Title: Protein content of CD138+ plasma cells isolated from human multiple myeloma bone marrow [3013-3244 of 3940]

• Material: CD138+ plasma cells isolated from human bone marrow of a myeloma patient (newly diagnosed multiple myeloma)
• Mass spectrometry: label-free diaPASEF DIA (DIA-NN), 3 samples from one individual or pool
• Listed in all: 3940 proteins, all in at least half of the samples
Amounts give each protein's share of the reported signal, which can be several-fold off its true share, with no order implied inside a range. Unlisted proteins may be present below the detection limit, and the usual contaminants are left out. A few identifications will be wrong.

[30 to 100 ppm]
• BLOC1S5
• CCDC61
• CTSH
• CYRIA
• DDX56
• DPF2
• ELAC2
• FCGR3A
• FNTA
• MIEF1
• NOL8
• PDK3
• SERPINH1
• SP140L
• SRC
• THEM6
• TUT7
• WDR82

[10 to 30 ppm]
• A2ML1
• AAMDC
• AATF
• ACAT2
• ACOX1
• ACP5
• ACTR10
• ADD1
• AFTPH
• ALDH1A1
• ANKHD1
• ARID3A
• ARIH2
• ASPSCR1
• ATP2C1
• ATXN2L
• BAG5
• BCL7C
• BLOC1S3
• BMS1
• BOP1
• BYSL
• BZW1
• C15orf40
• CAPN7
• CASP8
• CBR4
• CCDC134
• CCDC25
• CCDC6
• CDKAL1
• CHAC2
• CHD2
• CIAO2A
• CKMT1A
• CLNS1A
• CLU
• CNOT1
• COG4
• COX7A2L
• CRK
• CSNK1A1
• CTTN
• CWC15
• CYP2J2
• CYP51A1
• DCP1A
• DDX20
• DDX51
• DDX59
• DEFA3
• DNAAF5
• DNAJB2
• DNAJC17
• DPYD
• EBNA1BP2
• EFL1
• EGLN1
• EIF4E2
• EMC10
• ENTPD1
• EXOC2
• EXOSC1
• EXOSC10
• EXOSC3
• EXOSC5
• FAF1
• FBXO38
• FLI1
• FOLR3
• FRG1
• FUCA2
• FXN
• GDPD3
• GGCX
• GLE1
• GMFB
• GNL1
• GOLGA1
• GOLT1B
• GSTT2
• GTF2E1
• GTPBP3
• HBS1L
• HOMER3
• IKBKG
• INTS13
• INTS9
• IRAK1
• ISY1
• IWS1
• KDM1A
• KPNA3
• KYAT1
• LANCL2
• LPCAT4
• LSAMP
• LSM3
• MAP2K6
• MAZ
• MCAT
• MCRIP1
• MDC1
• MED15
• MON2
• MPP1
• MTARC2
• MTO1
• MYO1C
• MYOF
• MZT2B
• NCCRP1
• NCF1B
• NCF4
• NCOA7
• NDUFA11
• NIP7
• NMD3
• NOC2L
• NSDHL
• NUB1
• NUDT2
• NUP160
• NXF1
• OGDHL
• OGFR
• OSBPL8
• OTULIN
• PANK4
• PARN
• PARP10
• PBDC1
• PDCD11
• PDLIM5
• PIP4P1
• PNPLA4
• POLDIP3
• POLR3D
• PON2
• PPP6R1
• PRPS2
• QNG1
• RAB3D
• RABEP1
• RABEPK
• RAPGEF2
• RBM27
• RBM33
• RELA
• RGPD2
• RGS14
• RHOT1
• RHOT2
• RIMOC1
• RNASEH2A
• RNF114
• RNF40
• RPS6KA5
• RRP8
• RSU1
• SCAF4
• SCFD2
• SDR9C7
• SELENOI
• SEPTIN11
• SERPINB7
• SIRT2
• SLC35E1
• SLMAP
• SMAP2
• SMIM12
• SNAPIN
• SPTLC1
• SSU72
• ST7
• ST8SIA4
• STAT2
• SYNJ2BP
• TAPBPL
• TARS3
• TBC1D1
• TBC1D23
• TBC1D9B
• TECPR1
• THBS1
• THEMIS2
• TMEM160
• TRIR
• TSC22D4
• TSPAN13
• TUBB6
• UBE4A
• UBXN4
• UBXN6
• UCK2
• UHRF2
• USF2
• USP3
• USP47
• USP9X
• UTP14A
• WARS2
• WDR11
• WDR33
• WDR4
• WDR81
• WIPF1
• XPO5
• YTHDC2
• ZC3HC1
• ZNF24
• ZNF428
• ZNRF2
• ZZEF1